## Streptomyces albus SSHG_02376 (Unk1 protein)

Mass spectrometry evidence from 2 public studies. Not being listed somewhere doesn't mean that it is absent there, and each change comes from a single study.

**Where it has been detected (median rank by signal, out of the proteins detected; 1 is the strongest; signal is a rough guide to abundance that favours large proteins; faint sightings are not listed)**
  cultured cells	#450 of 1800 (2 studies, 200 to 700)

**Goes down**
  1 copy of CYP119 vs control strain without CYP119, in Streptomyces albus cultures grown in test tubes for 1 day: 1.7× (n=6)
  3 copies of CYP119 vs control strain without CYP119, in Streptomyces albus cultures grown in test tubes for 1 day: 1.8× (n=6)